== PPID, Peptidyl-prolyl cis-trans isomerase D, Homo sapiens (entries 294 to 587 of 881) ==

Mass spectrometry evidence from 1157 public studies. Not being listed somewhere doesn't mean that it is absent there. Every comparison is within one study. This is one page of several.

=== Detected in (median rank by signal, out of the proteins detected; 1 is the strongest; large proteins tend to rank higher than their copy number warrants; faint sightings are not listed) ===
pleura — no. 1400 of 5500 (1 study)
GAMG cells — no. 1600 of 7000 (2 studies)
iPSC-derived dopaminergic neurons — no. 1800 of 8800 (1 study)
tumor pericytes — no. 1400 of 5600 (1 study)
glioma stem cells — no. 1800 of 8500 (2 studies, 1600 to 2000)
colon goblet cells — no. 1600 of 6800 (1 study)
iPSC-derived midbrain dopaminergic neurons — no. 1600 of 6800 (2 studies, 1500 to 1700)
A549 cells (Homo sapiens with Influenza A virus) — no. 1600 of 7100 (4 studies, 1000 to 2100)
HUVEC-CS cells — no. 1500 of 5900 (1 study)
NCI-H929 cells — no. 1800 of 8500 (1 study)
MOLT-16 cells — no. 1100 of 3400 (1 study)
liver sinusoidal endothelial cells — no. 1600 of 6800 (1 study)
placenta barrier model — no. 1700 of 7000 (1 study)
iPSC-derived cardiomyocytes — no. 1600 of 6200 (5 studies, 1200 to 2600)
THP-1 macrophages — no. 1400 of 4800 (9 studies, middle half 700 to 1600)
Huh-7 Lunet cells — no. 1000 of 2700 (1 study)
peripheral blood mononuclear cells — no. 1600 of 6100 (4 studies, 1100 to 3300)
LOUCY cells — no. 1200 of 3600 (1 study)
bladder cancer cell lines — no. 1400 of 4900 (1 study)
neural stem cell spheroids — no. 1100 of 2600 (1 study)
EA.hy926 cells — no. 1800 of 7900 (2 studies, 1700 to 1900)
MKL-1 cells (Homo sapiens with Merkel cell polyomavirus) — no. 1300 of 3900 (1 study)
H441 cells — no. 1800 of 7600 (3 studies, 1600 to 1900)
endothelial cells — no. 1400 of 4300 (1 study)
Hep3B2.1-7 cells — no. 1700 of 6600 (1 study)
ALL-SIL cells — no. 1200 of 3300 (1 study)
U-87 MG cells — no. 1800 of 7400 (3 studies, 1000 to 2200)
Panc-1 cells — no. 1600 of 6200 (6 studies, 1000 to 2400)
RPE1 cells — no. 1300 of 3800 (4 studies, 700 to 1900)
N/TERT keratinocytes — no. 1400 of 4700 (1 study)
SK-N-SH cells (Homo sapiens with Japanese encephalitis virus) — no. 1200 of 3200 (1 study)
SCC61 cells — no. 1200 of 3300 (1 study)
H9 embryonic stem cells — no. 1400 of 4600 (1 study)
H1975 cells — no. 1200 of 3000 (1 study)
iPSC-derived retinal pigment epithelium — no. 1800 of 7600 (1 study)
C1R cells — no. 1000 of 2200 (1 study)
SK-N-SH cells (Homo sapiens with West Nile virus) — no. 1200 of 3200 (1 study)
cortical organoids — no. 1500 of 4900 (4 studies, 1400 to 2300)
MCF-7 cells — no. 1500 of 4800 (28 studies, middle half 1200 to 1800)
MDA-MB-436 cells — no. 860 of 1600 (1 study)
iPSC-derived neurons — no. 1800 of 6800 (6 studies, 940 to 2000)
CCRF-CEM cells — no. 1300 of 3600 (1 study)
HBEC3-KT cells — no. 1500 of 4600 (1 study)
pericytes — no. 1700 of 6500 (1 study)
dermal microvascular endothelial cells — no. 1800 of 6700 (2 studies, 1100 to 2400)
MUTZ-3 cells — no. 1400 of 4200 (1 study)
MFM223 and MDA-MB-231 cells — no. 1800 of 6900 (1 study)
skin-derived mast cells — no. 1400 of 4100 (1 study)
HUVEC — no. 1800 of 6500 (5 studies, 1500 to 2200)
KBM-7 cells — no. 1900 of 7500 (1 study)
pheochromocytoma cells — no. 1300 of 3600 (1 study)
T47D cells — no. 1500 of 4800 (7 studies, 600 to 1700)
SK-N-SH cells — no. 1300 of 3300 (1 study)
tumor — no. 1700 of 6200 (1 study)
colon organoids — no. 1600 of 5400 (2 studies, 990 to 2200)
SK-OV-3 cells — no. 1400 of 3900 (5 studies, 890 to 1800)
COR-L24 cells — no. 2000 of 8500 (1 study)
SNU-387 cells — no. 1800 of 6300 (2 studies, 1400 to 2100)
hepatocytes — no. 1500 of 4800 (4 studies, 870 to 2300)
A-498 cells — no. 1600 of 5300 (2 studies, 1400 to 1900)
dorsolateral prefrontal cortex — no. 1200 of 2800 (1 study)
HCC1937 cells — no. 1400 of 4100 (1 study)
dermal lymphatic endothelial cells — no. 1500 of 4600 (1 study)
lung microvascular endothelial cells — no. 1500 of 4600 (1 study)
KARPAS-45 cells — no. 1300 of 3400 (1 study)
soleus muscle — no. 1300 of 3600 (1 study)
pancreatic tumor — no. 2000 of 8200 (2 studies, 1400 to 2700)
brain endothelial cells — no. 2100 of 8500 (1 study)
coronary artery endothelial cells — no. 1500 of 4700 (3 studies, 1200 to 1600)
enteroids — no. 1800 of 6300 (1 study)
LM3 cells — no. 1600 of 5300 (1 study)
dental pulp stem cells — no. 1500 of 4400 (1 study)
Caki-2 cells — no. 1300 of 3300 (1 study)
cholangiocytes — no. 1900 of 7500 (1 study)
lung endothelial cells — no. 2100 of 8500 (1 study)
colorectal tumor — no. 1800 of 6100 (3 studies, 1100 to 2000)
HFFF2 cells — no. 1800 of 6700 (1 study)
medulloblastoma — no. 2000 of 7700 (2 studies, 1800 to 2100)
Caco-2 cells — no. 1600 of 4900 (6 studies, 790 to 2700)
NCI-H838 cells — no. 1300 of 3100 (1 study)
Capan-2 cells — no. 1600 of 4900 (1 study)
SK-N-BE(2)-C cells — no. 1600 of 4700 (1 study)
22Rv1 cells — no. 1600 of 5100 (8 studies, middle half 780 to 2100)
MRC-5 cells (Homo sapiens with Simian adenovirus Y25 with Severe acute respiratory syndrome coronavirus 2) — no. 1800 of 5900 (1 study)
cortical neurons — no. 1100 of 2200 (1 study)
HPB-ALL cells — no. 1300 of 3200 (1 study)
HSB-2 cells — no. 1300 of 3300 (1 study)
head and neck squamous cell carcinoma tumor — no. 2200 of 9200 (1 study)
IMR-90 cells — no. 2000 of 7500 (1 study)
SQ20B cells — no. 1300 of 3200 (1 study)
SK-BR-3 cells — no. 1700 of 5600 (3 studies, 510 to 2200)
THP-1 cells (Homo sapiens with Semliki Forest virus) — no. 1600 of 4900 (1 study)
P12-ICHIKAWA cells — no. 1300 of 3300 (1 study)
H4 cells — no. 1700 of 5100 (1 study)
differentiated neurons — no. 1300 of 3200 (1 study)
blood neutrophils — no. 1500 of 4000 (6 studies, 1100 to 1800)
B cells — no. 1600 of 4900 (2 studies, 590 to 2600)
blood serum — no. 850 of 1300 (1 study)
KG-1 cells — no. 1800 of 6000 (1 study)
choroid plexus organoids — no. 1800 of 6300 (1 study)
small airway — no. 1200 of 2600 (1 study)
KYSE-270 cells — no. 2100 of 8300 (1 study)
frontal cortex — no. 1700 of 5500 (2 studies, 1200 to 2300)
U251 cells — no. 1700 of 5400 (3 studies, 1200 to 2300)
A549-ACE2 cells (Homo sapiens with Severe acute respiratory syndrome-related coronavirus) — no. 1800 of 5700 (1 study)
BJ-5ta cells — no. 1900 of 6400 (1 study)
oocytes — no. 1000 of 1900 (1 study)
Huh7 xenograft tumor (Homo sapiens with Mus musculus) — no. 1600 of 4400 (1 study)
Purkinje cells — no. 1400 of 3400 (1 study)
kidney endothelial cells — no. 2200 of 8500 (1 study)
Caki-1 cells — no. 1100 of 2300 (2 studies, 870 to 1400)
glioblastoma cells — no. 1900 of 6400 (5 studies, 1200 to 4200)
SiHa cells (Homo sapiens with Human papillomavirus type 16) — no. 1500 of 3900 (1 study)
A549 cells (Homo sapiens with Influenza B virus) — no. 1700 of 5300 (1 study)
RPTEC/TERT1 cells — no. 1400 of 3300 (2 studies, 1200 to 1500)
cerebral cortex — no. 1800 of 5500 (4 studies, 1200 to 2300)
lung — no. 1800 of 5800 (5 studies, 1700 to 2700)
medulloblastoma tumor — no. 2200 of 8300 (1 study)
Hs 578T cells — no. 1800 of 5600 (2 studies, 780 to 2800)
jejunal enteroids — no. 2000 of 6700 (1 study)
metastatic tumor — no. 1100 of 2100 (1 study)
786-O cells — no. 1100 of 2200 (1 study)
T-REx-293 cells — no. 2000 of 7100 (2 studies, 1900 to 2200)
hTERT RPE-1 cells — no. 2100 of 7100 (3 studies, 950 to 2100)
liver endothelial cells — no. 2200 of 8400 (1 study)
aortic endothelial cells — no. 1900 of 6100 (2 studies, 1800 to 2000)
LX-2 cells — no. 2100 of 7300 (2 studies, 1900 to 2300)
double-positive cells — no. 1900 of 5800 (1 study)
jejunal mucosa — no. 2000 of 6400 (1 study)
esophagus — no. 1900 of 5800 (3 studies, 1600 to 2500)
HPAC cells — no. 1900 of 6100 (1 study)
umbilical vein endothelial cells — no. 1800 of 5400 (5 studies, 1200 to 2200)
HepAD38 cells — no. 1600 of 4400 (1 study)
SNU-423 cells — no. 2000 of 6600 (1 study)
monocyte-derived macrophages — no. 1900 of 5700 (7 studies, 910 to 3200)
liver metastasis — no. 2100 of 7000 (1 study)
pancreatic cancer cells — no. 2000 of 6300 (3 studies, 1200 to 2300)
THP-1 cells (Homo sapiens with Mycobacterium marinum) — no. 1400 of 3100 (1 study)
intrahepatic cholangiocarcinoma cell lines — no. 1300 of 2700 (1 study)
acute myeloid leukemia cells — no. 1600 of 4300 (1 study)
monocyte-derived mature dendritic cells (Homo sapiens with Human alphaherpesvirus 1) — no. 1600 of 3900 (1 study)
OE19 cells — no. 1400 of 3200 (1 study)
iPSC-derived macrophages — no. 1700 of 4500 (4 studies, 1500 to 4700)
SU-DIPGXIII cells — no. 1300 of 2600 (1 study)
induced hepatocytes — no. 1900 of 5900 (1 study)
JHOC-5 cells — no. 2100 of 6900 (2 studies, 1700 to 2500)
ovarian tumor — no. 2200 of 7300 (3 studies, 2100 to 2900)
JSQ-3 cells — no. 1400 of 3300 (1 study)
jejunal enterocytes — no. 2000 of 6200 (1 study)
HEK293A cells — no. 1700 of 4400 (1 study)
UPMM3 cells — no. 1400 of 3200 (1 study)
bronchial epithelial cells — no. 1600 of 3700 (3 studies, 910 to 2300)
HMEC-1 cells — no. 1500 of 3300 (1 study)
neurons — no. 1900 of 5800 (1 study)
gingival crevicular fluid (Homo sapiens with microbial community) — no. 1300 of 2500 (1 study)
HMC3 cells — no. 2300 of 8100 (2 studies, 2200 to 2400)
primary hepatocytes — no. 1900 of 5400 (2 studies, 1800 to 2000)
AML blasts — no. 2000 of 5800 (2 studies, 1500 to 2500)
TT cells — no. 2300 of 8100 (1 study)
Burkitt lymphoma tumor — no. 1800 of 4900 (1 study)
OV231 cells — no. 2200 of 7200 (1 study)
cardiac endothelial cells — no. 2400 of 8400 (1 study)
Ishikawa cells — no. 1900 of 5400 (2 studies, 1200 to 2600)
left ventricle — no. 1900 of 5600 (4 studies, 1600 to 3600)
Huh1 cells — no. 2000 of 5900 (2 studies, 1800 to 2100)
bone marrow plasma cells — no. 1800 of 4900 (2 studies, 1400 to 2300)
monocytes — no. 1500 of 3400 (2 studies, 1400 to 1600)
SUP-T1 cells — no. 1400 of 2700 (2 studies, 1100 to 1600)
iPSC-derived podocytes — no. 1500 of 3400 (1 study)
BE(2)-C cells — no. 2300 of 7400 (1 study)
MRC-5 cells — no. 1800 of 4700 (2 studies)
WM-266-4 cells — no. 1300 of 2500 (1 study)
BT40 cells — no. 1800 of 4600 (1 study)
diffuse intrinsic pontine glioma cells — no. 1400 of 2600 (1 study)
NCI-H2030 cells — no. 2000 of 5600 (2 studies, 1800 to 2100)
DKFZ-BT40 cells — no. 2000 of 5600 (1 study)
differentiated neural progenitor cells — no. 2100 of 5900 (1 study)
LN-229 cells — no. 1400 of 2900 (1 study)
RMG-1 cells — no. 1400 of 2500 (1 study)
keratinocytes — no. 1700 of 4100 (6 studies, 1400 to 2500)
KGN cells — no. 1700 of 4100 (3 studies, 1100 to 2200)
tumor-associated macrophages — no. 1800 of 4700 (2 studies, 1100 to 2600)
AC16 cells — no. 2200 of 6500 (2 studies)
dermal fibroblasts — no. 2100 of 5800 (6 studies, 620 to 3300)
hepatic stellate cells — no. 2200 of 6400 (1 study)
EGI-1 cells — no. 2100 of 5800 (1 study)
QH cells — no. 1600 of 3500 (1 study)
triple-negative breast cancer cells — no. 1300 of 2300 (1 study)
sensorimotor cortex — no. 1600 of 3200 (1 study)
AsPC-1 cells — no. 2000 of 5300 (2 studies, 1600 to 2300)
HEL cells — no. 2000 of 5500 (1 study)
honeycomb cyst airway — no. 1600 of 3500 (1 study)
peripheral blood leukocytes — no. 1700 of 4100 (1 study)
white matter — no. 2000 of 5200 (2 studies, 1700 to 2300)
epidermis of skin equivalent — no. 1700 of 3700 (1 study)
PANC-1 and stellate cell co-culture — no. 1300 of 2200 (1 study)
endothelial colony forming cells — no. 2500 of 8300 (1 study)
CHLA-266 cells — no. 1500 of 2700 (1 study)
transplanted colon organoids — no. 1900 of 4700 (1 study)
synovial fibroblasts — no. 2200 of 6000 (1 study)
middle temporal gyrus — no. 1600 of 3200 (1 study)
C3A cells — no. 1600 of 3400 (1 study)
vertebra bone marrow — no. 2100 of 5400 (1 study)
Flp-In T-REx 293 cells — no. 2600 of 8300 (1 study)
SGBS preadipocytes — no. 1400 of 2600 (1 study)
teratoma — no. 1600 of 3400 (1 study)
neutrophils — no. 1600 of 3200 (3 studies, 1500 to 1800)
OMM2.5 cells — no. 1600 of 3400 (1 study)
bone marrow stromal stem cells — no. 1700 of 3700 (1 study)
heart left ventricle — no. 2300 of 6800 (2 studies, 1600 to 3000)
brain microvascular endothelial cells — no. 2000 of 4900 (5 studies, 1700 to 2200)
platelets — no. 1700 of 3500 (4 studies, 430 to 2300)
SU.86.86 cells — no. 2500 of 7900 (1 study)
DKFZ-BT66 cells — no. 2100 of 5700 (1 study)
Merkel cell carcinoma xenograft tumor (Homo sapiens with Mus musculus) — no. 2900 of 11000 (1 study)
iPSC-derived endothelial cells — no. 2300 of 6700 (1 study)
left atrium — no. 2100 of 5300 (1 study)
MEG-01 cells — no. 2400 of 7300 (2 studies, 1300 to 3600)
HPDE cells — no. 1400 of 2500 (1 study)
NUGC cells — no. 1400 of 2200 (1 study)
HFF-1 cells — no. 2000 of 4700 (4 studies, 1600 to 2300)
lentoid bodies — no. 2700 of 8700 (1 study)
ACHN cells — no. 1700 of 3400 (1 study)
pancreatic neuroendocrine neoplasm — no. 2400 of 7000 (1 study)
2-cell embryo — no. 2300 of 6100 (1 study)
T24 cells — no. 1600 of 3000 (3 studies, 1500 to 2000)
glioblastoma stem cells — no. 1700 of 3400 (1 study)
memory T cells — no. 2200 of 5500 (1 study)
KG-1a cells — no. 2200 of 6000 (1 study)
limbal epithelial stem cells — no. 1900 of 4100 (1 study)
NCH82 cells — no. 1500 of 2600 (1 study)
H226 cells — no. 1600 of 3100 (1 study)
2102Ep cells — no. 1700 of 3200 (1 study)
myoblasts — no. 1700 of 3400 (1 study)
UMRC-2 cells — no. 1500 of 2400 (1 study)
right atrium — no. 2200 of 5200 (2 studies, 2000 to 2400)
lung tumor — no. 2400 of 6600 (3 studies, 2100 to 2700)
A549 cells (Homo sapiens with Human adenovirus C serotype 5) — no. 2200 of 5600 (1 study)
germinal vesicle oocytes — no. 2300 of 6000 (1 study)
astrocytes (Homo sapiens with Severe acute respiratory syndrome coronavirus 2) — no. 2200 of 5600 (1 study)
cerebellum — no. 1800 of 3800 (1 study)
myoblasts (Homo sapiens with Zika virus) — no. 1700 of 3300 (1 study)
iPSC-derived cortical neurons — no. 2200 of 5500 (2 studies, 2200 to 2300)
peripheral blood leukemia cells — no. 2300 of 5600 (3 studies, 2100 to 2700)
ascending colon — no. 1500 of 2300 (1 study)
HEK293T cells (Homo sapiens with Severe acute respiratory syndrome coronavirus 2) — no. 2200 of 5200 (1 study)
WM239A cells — no. 2600 of 7200 (1 study)
ACH-3P cells — no. 1600 of 2600 (1 study)
aortic smooth muscle cells — no. 2200 of 5300 (1 study)
cardiac organoids — no. 2200 of 5200 (2 studies)
vertebra — no. 2300 of 5700 (1 study)
mitral valve — no. 1700 of 3000 (1 study)
bronchial epithelial cells (Homo sapiens with Severe acute respiratory syndrome coronavirus 2) — no. 2300 of 5400 (1 study)
thymus — no. 1700 of 3100 (1 study)
internal thoracic artery endothelial cells — no. 1700 of 3000 (1 study)
HGEK-16 gingival keratinocytes (Homo sapiens with Aggregatibacter aphrophilus) — no. 1800 of 3300 (1 study)
A1847 cells — no. 2100 of 4400 (1 study)
PEER cells — no. 1800 of 3400 (1 study)
PNT1A cells — no. 2300 of 5300 (1 study)
blood outgrowth endothelial cells — no. 2900 of 8300 (1 study)
intermediate monocytes — no. 2000 of 4100 (1 study)
monocyte-derived dendritic cells — no. 1400 of 2100 (1 study)
temporal cortex — no. 2200 of 4800 (2 studies, 1800 to 2600)
brain organoids (Homo sapiens with Oropouche virus) — no. 2300 of 5200 (1 study)
cardiac fibroblasts — no. 2000 of 3900 (1 study)
iPSC-derived astrocytes — no. 2600 of 6800 (4 studies, 1600 to 4500)
ECRF24 cells — no. 1800 of 3300 (1 study)
intestinal epithelial cell monolayers — no. 2400 of 5500 (1 study)
HPAF-II cells — no. 1700 of 2700 (3 studies, 1300 to 1800)
patient-derived tumoroids — no. 2600 of 6600 (1 study)
HGEK-16 gingival keratinocytes (Homo sapiens with Aggregatibacter actinomycetemcomitans) — no. 1800 of 3300 (1 study)
bone marrow leukemic blasts — no. 1500 of 2200 (1 study)
PL45 cells — no. 1600 of 2500 (1 study)
astrocytes (Homo sapiens with Human immunodeficiency virus 1 with Severe acute respiratory syndrome coronavirus 2) — no. 2400 of 5600 (1 study)
bronchial epithelial cells (Homo sapiens with Severe acute respiratory syndrome-related coronavirus) — no. 2400 of 5400 (1 study)
colon — no. 2200 of 4400 (5 studies, 980 to 2300)
pancreas — no. 2600 of 6300 (2 studies, 1600 to 3500)
skeletal muscle — no. 2100 of 4200 (5 studies, 1300 to 2200)
WI-38 cells — no. 1600 of 2500 (1 study)
pelvis — no. 2400 of 5400 (1 study)
HGEK-16 gingival keratinocytes (Homo sapiens with Aggregatibacter aphrophilus with Aggregatibacter actinomycetemcomitans) — no. 1900 of 3300 (1 study)
DU145 cells — no. 2600 of 6200 (2 studies, 2400 to 2800)
naive T cells — no. 2400 of 5400 (1 study)
hepatocyte spheroids — no. 1900 of 3400 (2 studies, 1800 to 2100)
hepatocyte-like cells — no. 1900 of 3300 (1 study)
liver spheroids — no. 2600 of 5900 (1 study)
KURAMOCHI cells — no. 2400 of 5100 (1 study)
trigeminal ganglion — no. 1600 of 2300 (1 study)
blastocyst — no. 2500 of 5800 (1 study)
fibroblasts — no. 2800 of 6800 (5 studies, 1400 to 3000)
SW1710 cells — no. 1700 of 2500 (1 study)
skin fibroblasts — no. 2200 of 4400 (7 studies, 1200 to 2800)
HGEK-16 gingival keratinocytes — no. 1900 of 3100 (1 study)
kidney tubulointerstitium — no. 2800 of 6800 (1 study)